**PE 35:1**

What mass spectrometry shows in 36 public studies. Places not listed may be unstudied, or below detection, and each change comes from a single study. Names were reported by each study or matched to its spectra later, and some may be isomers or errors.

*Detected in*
blood plasma (Homo sapiens)	5 studies
liver (Mus musculus)	4 studies
kidney (Mus musculus)	3 studies
sciatic nerve (Mus musculus)	3 studies
head (Drosophila melanogaster)	2 studies
blood serum (Homo sapiens)	2 studies
Huh-7 Lok cells (Homo sapiens)	2 studies
retina (Mus musculus)	2 studies
blood plasma (Mus musculus)	2 studies
skeletal muscle (Mus musculus)	2 studies
eggs (Aedes albopictus)	1 study
HEK293 cells (Homo sapiens)	1 study
white adipose tissue (Homo sapiens)	1 study
Huh7 cells (Homo sapiens)	1 study
GSC 8-11 cells (Homo sapiens)	1 study
pancreatic cyst fluid (Homo sapiens)	1 study
skeletal muscle (Homo sapiens)	1 study
muscle (Homo sapiens)	1 study
22Rv1 cells (Homo sapiens)	1 study
HCT116 cells (Homo sapiens)	1 study
umbilical cord blood plasma (Homo sapiens)	1 study
cord blood plasma (Homo sapiens)	1 study
HCT116 spheroids (Homo sapiens)	1 study
HT-29 spheroids (Homo sapiens)	1 study
frontal cortex (Homo sapiens)	1 study
adrenal gland (Mus musculus)	1 study
brain (Mus musculus)	1 study
ear skin (Mus musculus)	1 study
eye (Mus musculus)	1 study
feces (Mus musculus)	1 study
small intestine (Mus musculus)	1 study
white adipose tissue (Mus musculus)	1 study
dorsal root ganglion (Mus musculus)	1 study
epididymal adipose tissue (Mus musculus)	1 study
cerebral cortex (Mus musculus)	1 study
cecum (Mus musculus)	1 study
cecum (Mus musculus with Bacteroides thetaiotaomicron)	1 study
lung (Mus musculus)	1 study
mPDAC1 cells (Mus musculus)	1 study
pancreatic cancer cells (Mus musculus)	1 study
blood plasma (Rattus norvegicus)	1 study
supraspinatus muscle (Rattus norvegicus)	1 study
distal colon (Rattus norvegicus)	1 study
colon (Rattus norvegicus)	1 study
intestinal neoplasm (Rattus norvegicus)	1 study

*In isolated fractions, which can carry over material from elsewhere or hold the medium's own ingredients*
frontal cortex, extracellular vesicles (Homo sapiens)	1 study

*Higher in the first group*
delivery vs first trimester, in maternal blood plasma from pregnant women: 1.6× (n=56)
SPT knockout B. thetaiotaomicron vs wild-type B. thetaiotaomicron colonization, in caecal samples of germ-free C57BL/6 mice colonized with Bacteroides thetaiotaomicron: 5.1× (n=6)
aged (112 weeks) vs young (8 weeks), in cerebral cortex of male C57BL/6J mice: 1.9× (n=5)
fish oil vs no fish oil, with tumor, in distal colon of rats: 1.7× (n=3)
lipid-depleted vs lipid-replete serum, in RPMI, in KrasG12D; Trp53-null mouse pancreatic ductal adenocarcinoma cells (mPDAC1) cultured in RPMI-1640: 2.2× (n=3)

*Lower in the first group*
high-fat diet vs control diet, at 16 weeks, in blood plasma of male C57BL/6 mice: 2× (n=10)
isoproterenol-induced myocardial ischemia vs control, in plasma of male Sprague-Dawley rats: 1.8× (n=6)
60 days after rotator cuff tear vs before tear, in left supraspinatus muscle of rats: 1.6× (n=5)

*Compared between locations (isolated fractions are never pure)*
cord blood vs first trimester maternal plasma, in Homo sapiens: 1.9× lower (n=44)